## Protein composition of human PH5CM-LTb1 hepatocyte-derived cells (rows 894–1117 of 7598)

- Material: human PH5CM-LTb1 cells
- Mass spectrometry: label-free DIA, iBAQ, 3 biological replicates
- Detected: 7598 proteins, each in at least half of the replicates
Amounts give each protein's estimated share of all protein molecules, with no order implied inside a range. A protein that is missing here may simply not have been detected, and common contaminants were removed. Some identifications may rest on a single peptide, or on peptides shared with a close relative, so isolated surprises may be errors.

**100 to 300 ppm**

| Symbol | Name |
| --- | --- |
| CAD | Multifunctional protein CAD |
| CSNK2B | Casein kinase II subunit beta |
| DYNLL1 | Dynein light chain 1, cytoplasmic |
| ECI1 | Enoyl-CoA delta isomerase 1, mitochondrial |
| PFDN4 | Prefoldin subunit 4 |
| TOP2A | DNA topoisomerase 2-alpha |
| YARS1 | Tyrosine--tRNA ligase, cytoplasmic |

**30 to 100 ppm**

| Gene name | Name |
| --- | --- |
| ABCF1 | ATP-binding cassette sub-family F member 1 |
| ABRACL | Costars family protein ABRACL |
| ACO2 | Aconitate hydratase, mitochondrial |
| ACOT13 | Acyl-coenzyme A thioesterase 13 |
| ACOT9 | Acyl-coenzyme A thioesterase 9, mitochondrial |
| ACTR1A | Alpha-centractin |
| AIMP2 | Aminoacyl tRNA synthase complex-interacting multifunctional protein 2 |
| AMPH | Amphiphysin |
| AP1M1 | AP-1 complex subunit mu-1 |
| AP2M1 | AP-2 complex subunit mu |
| AP2S1 | AP-2 complex subunit sigma |
| ARL2 | ADP-ribosylation factor-like protein 2 |
| ARL3 | ADP-ribosylation factor-like protein 3 |
| ARPC1B | Actin-related protein 2/3 complex subunit 1B |
| ARPC2 | Actin-related protein 2/3 complex subunit 2 |
| ARPC5L | Actin-related protein 2/3 complex subunit 5-like protein |
| ATG3 | Ubiquitin-like-conjugating enzyme ATG3 |
| ATP6V1A | V-type proton ATPase catalytic subunit A |
| ATP6V1E1 | V-type proton ATPase subunit E 1 |
| B2M | Beta-2-microglobulin |
| BAG6 | Large proline-rich protein BAG6 |
| BZW2 | eIF5-mimic protein 1 |
| CAPN2 | Calpain-2 catalytic subunit |
| CAST | Calpastatin |
| CBR3 | Carbonyl reductase [NADPH] 3 |
| CCAR2 | Cell cycle and apoptosis regulator protein 2 |
| CDC5L | Cell division cycle 5-like protein |
| CFL2 | Cofilin-2 |
| COPA | Coatomer subunit alpha |
| COPB1 | Coatomer subunit beta |
| COPB2 | Coatomer subunit beta' |
| COPS4 | COP9 signalosome complex subunit 4 |
| COQ6 | Ubiquinone biosynthesis monooxygenase COQ6, mitochondrial |
| COX5A | Cytochrome c oxidase subunit 5A, mitochondrial |
| CPNE3 | Copine-3 |
| CPSF7 | Cleavage and polyadenylation specificity factor subunit 7 |
| CRYZ | Quinone oxidoreductase |
| CSTF2 | Cleavage stimulation factor subunit 2 |
| DAZAP1 | DAZ-associated protein 1 |
| DCTPP1 | dCTP pyrophosphatase 1 |
| DCUN1D5 | DCN1-like protein 5 |
| DDX1 | ATP-dependent RNA helicase DDX1 |
| DDX27 | Probable ATP-dependent RNA helicase DDX27 |
| DDX46 | Probable ATP-dependent RNA helicase DDX46 |
| DENR | Density-regulated protein |
| DFFA | DNA fragmentation factor subunit alpha |
| DHFR | Dihydrofolate reductase |
| DLD | Dihydrolipoyl dehydrogenase, mitochondrial |
| DNAJC7 | DnaJ homolog subfamily C member 7 |
| DPP3 | Dipeptidyl peptidase 3 |
| DUSP3 | Dual specificity protein phosphatase 3 |
| DYNC1I2 | Cytoplasmic dynein 1 intermediate chain 2 |
| EFCAB13 | EF-hand calcium-binding domain-containing protein 13 |
| EHD3 | EH domain-containing protein 3 |
| EHD4 | EH domain-containing protein 4 |
| EIF1AD | Probable RNA-binding protein EIF1AD |
| EMG1 | Ribosomal RNA small subunit methyltransferase NEP1 |
| ERP44 | Endoplasmic reticulum resident protein 44 |
| ESD | S-formylglutathione hydrolase |
| EXOSC4 | Exosome complex component RRP41 |
| EXOSC6 | Exosome complex component MTR3 |
| FAM50A | Protein FAM50A |
| FARSA | Phenylalanine--tRNA ligase alpha subunit |
| FARSB | Phenylalanine--tRNA ligase beta subunit |
| FUBP3 | Far upstream element-binding protein 3 |
| GABARAPL2 | Gamma-aminobutyric acid receptor-associated protein-like 2 |
| GALK1 | Galactokinase |
| GCLM | Glutamate--cysteine ligase regulatory subunit |
| GET4 | Golgi to ER traffic protein 4 homolog |
| GFUS | GDP-L-fucose synthase |
| GLIPR2 | Golgi-associated plant pathogenesis-related protein 1 |
| GNS | N-acetylglucosamine-6-sulfatase |
| GRHPR | Glyoxylate reductase/hydroxypyruvate reductase |
| GRPEL1 | GrpE protein homolog 1, mitochondrial |
| GSPT1 | Eukaryotic peptide chain release factor GTP-binding subunit ERF3A |
| GSS | Glutathione synthetase |
| GTF2F2 | General transcription factor IIF subunit 2 |
| GTF2I | General transcription factor II-I |
| GTPBP4 | GTP-binding protein 4 |
| H1-10 | Histone H1.10 |
| HGH1 | Protein HGH1 homolog |
| HIGD1A | HIG1 domain family member 1A, mitochondrial |
| HIP1R | Huntingtin-interacting protein 1-related protein |
| HK1 | Hexokinase-1 |
| HM13 | Signal peptide peptidase |
| HMGA2 | High mobility group protein HMGI-C |
| HMGN3 | High mobility group nucleosome-binding domain-containing protein 3 |
| HSD17B4 | Peroxisomal multifunctional enzyme type 2 |
| HYOU1 | Hypoxia up-regulated protein 1 |
| IDH2 | Isocitrate dehydrogenase [NADP], mitochondrial |
| IDH3A | Isocitrate dehydrogenase [NAD] subunit alpha, mitochondrial |
| IGF2BP2 | Insulin-like growth factor 2 mRNA-binding protein 2 |
| ILK | Scaffold protein ILK |
| JPT1 | Jupiter microtubule associated homolog 1 |
| KTN1 | Kinectin |
| LARP4 | La-related protein 4 |
| LARS1 | Leucine--tRNA ligase, cytoplasmic |
| LETM1 | Mitochondrial proton/calcium exchanger protein |
| LGALS3 | Galectin-3 |
| LUC7L | Putative RNA-binding protein Luc7-like 1 |
| LUC7L2 | Putative RNA-binding protein Luc7-like 2 |
| MAD2L1 | Mitotic spindle assembly checkpoint protein MAD2A |
| MCTS1 | Malignant T-cell-amplified sequence 1 |
| MGST2 | Microsomal glutathione S-transferase 2 |
| MPDU1 | Mannose-P-dolichol utilization defect 1 protein |
| MRFAP1 | MORF4 family-associated protein 1 |
| MRPL11 | Large ribosomal subunit protein uL11m |
| MRPL12 | Large ribosomal subunit protein bL12m |
| MRPS17 | Small ribosomal subunit protein uS17m |
| MRPS7 | Small ribosomal subunit protein uS7m |
| MYDGF | Myeloid-derived growth factor |
| NAA10 | N-alpha-acetyltransferase 10 |
| NDUFB10 | NADH dehydrogenase [ubiquinone] 1 beta subcomplex subunit 10 |
| NDUFB11 | NADH dehydrogenase [ubiquinone] 1 beta subcomplex subunit 11, mitochondrial |
| NDUFS3 | NADH dehydrogenase [ubiquinone] iron-sulfur protein 3, mitochondrial |
| NENF | Neudesin |
| NHP2 | H/ACA ribonucleoprotein complex subunit 2 |
| NMT1 | Glycylpeptide N-tetradecanoyltransferase 1 |
| NOP56 | Nucleolar protein 56 |
| NUDCD1 | NudC domain-containing protein 1 |
| NUP93 | Nuclear pore complex protein Nup93 |
| PABPC4 | Polyadenylate-binding protein 4 |
| PAFAH1B3 | Platelet-activating factor acetylhydrolase IB subunit alpha1 |
| PCNP | PEST proteolytic signal-containing nuclear protein |
| PDCD6 | Programmed cell death protein 6 |
| PDXK | Pyridoxal kinase |
| PGAM5 | Serine/threonine-protein phosphatase PGAM5, mitochondrial |
| PHF5A | PHD finger-like domain-containing protein 5A |
| PITPNB | Phosphatidylinositol transfer protein beta isoform |
| PLOD2 | Procollagen-lysine,2-oxoglutarate 5-dioxygenase 2 |
| PLP2 | Proteolipid protein 2 |
| PLS3 | Plastin-3 |
| PNP | Purine nucleoside phosphorylase |
| POR | NADPH--cytochrome P450 reductase |
| PPIH | Peptidyl-prolyl cis-trans isomerase H |
| PPME1 | Protein phosphatase methylesterase 1 |
| PPP1CB | Serine/threonine-protein phosphatase PP1-beta catalytic subunit |
| PPP1CC | Serine/threonine-protein phosphatase PP1-gamma catalytic subunit |
| PPP1R2 | Protein phosphatase inhibitor 2 |
| PPP1R7 | Protein phosphatase 1 regulatory subunit 7 |
| PRMT5 | Protein arginine N-methyltransferase 5 |
| PRPS1 | Ribose-phosphate pyrophosphokinase 1 |
| PSAT1 | Phosphoserine aminotransferase |
| PSMD5 | 26S proteasome non-ATPase regulatory subunit 5 |
| PSMD6 | 26S proteasome non-ATPase regulatory subunit 6 |
| PSMD8 | 26S proteasome non-ATPase regulatory subunit 8 |
| PSMD9 | 26S proteasome non-ATPase regulatory subunit 9 |
| PSMF1 | Proteasome inhibitor PI31 subunit |
| PSPC1 | Paraspeckle component 1 |
| PTPA | Serine/threonine-protein phosphatase 2A activator |
| PURA | Transcriptional activator protein Pur-alpha |
| QARS1 | Glutamine--tRNA ligase |
| RAB18 | Ras-related protein Rab-18 |
| RAB5A | Ras-related protein Rab-5A |
| RAE1 | mRNA export factor RAE1 |
| RBM12 | RNA-binding protein 12 |
| RELA | Transcription factor p65 |
| RIDA | 2-iminobutanoate/2-iminopropanoate deaminase |
| RPA1 | Replication protein A 70 kDa DNA-binding subunit |
| RPA3 | Replication protein A 14 kDa subunit |
| RPL37A | Large ribosomal subunit protein eL43 |
| RPN2 | Dolichyl-diphosphooligosaccharide--protein glycosyltransferase subunit 2 |
| RPRD1B | Regulation of nuclear pre-mRNA domain-containing protein 1B |
| RRM2 | Ribonucleoside-diphosphate reductase subunit M2 |
| RTRAF | RNA transcription, translation and transport factor protein |
| SARS1 | Serine--tRNA ligase, cytoplasmic |
| SBDS | Ribosome maturation protein SBDS |
| SCAMP3 | Secretory carrier-associated membrane protein 3 |
| SCCPDH | Saccharopine dehydrogenase-like oxidoreductase |
| SCP2 | Sterol carrier protein 2 |
| SCRN1 | Secernin-1 |
| SDHB | Succinate dehydrogenase [ubiquinone] iron-sulfur subunit, mitochondrial |
| SEC11A | Signal peptidase complex catalytic subunit SEC11A |
| SEC61G | Protein transport protein Sec61 subunit gamma |
| SERPINB6 | Serpin B6 |
| SLX9 | Ribosome biogenesis protein SLX9 homolog |
| SMC2 | Structural maintenance of chromosomes protein 2 |
| SNRPF | Small nuclear ribonucleoprotein F |
| SNW1 | SNW domain-containing protein 1 |
| SNX2 | Sorting nexin-2 |
| SQSTM1 | Sequestosome-1 |
| SRI | Sorcin |
| SRPRB | Signal recognition particle receptor subunit beta |
| SRRM2 | Serine/arginine repetitive matrix protein 2 |
| SRRT | Serrate RNA effector molecule homolog |
| SRSF5 | Serine/arginine-rich splicing factor 5 |
| STAT1 | Signal transducer and activator of transcription 1-alpha/beta |
| STOM | Stomatin |
| SUCLA2 | Succinate--CoA ligase [ADP-forming] subunit beta, mitochondrial |
| TCERG1 | Transcription elongation regulator 1 |
| THRAP3 | Thyroid hormone receptor-associated protein 3 |
| TIA1 | Cytotoxic granule associated RNA binding protein TIA1 |
| TIAL1 | Nucleolysin TIAR |
| TIMM13 | Mitochondrial import inner membrane translocase subunit Tim13 |
| TIMM9 | Mitochondrial import inner membrane translocase subunit Tim9 |
| TK1 | Thymidine kinase, cytosolic |
| TMEM33 | Transmembrane protein 33 |
| TMEM43 | Transmembrane protein 43 |
| TOMM70 | Mitochondrial import receptor subunit TOM70 |
| TP53 | Cellular tumor antigen p53 |
| TRAPPC3 | Trafficking protein particle complex subunit 3 |
| TRMT10C | tRNA methyltransferase 10 homolog C |
| TXNDC9 | Thioredoxin domain-containing protein 9 |
| UAP1 | UDP-N-acetylhexosamine pyrophosphorylase |
| UBA2 | SUMO-activating enzyme subunit 2 |
| UBE2C | Ubiquitin-conjugating enzyme E2 C |
| UBE2S | Ubiquitin-conjugating enzyme E2 S |
| UBE2T | Ubiquitin-conjugating enzyme E2 T |
| UPF1 | Regulator of nonsense transcripts 1 |
| VMA21 | Vacuolar ATPase assembly integral membrane protein VMA21 |
| VPS29 | Vacuolar protein sorting-associated protein 29 |
| VPS35 | Vacuolar protein sorting-associated protein 35 |
| XPO1 | Exportin-1 |
| XRN2 | 5'-3' exoribonuclease 2 |
| YBX3 | Y-box-binding protein 3 |
| ZNF185 | Zinc finger protein 185 |
| ZNF207 | BUB3-interacting and GLEBS motif-containing protein ZNF207 |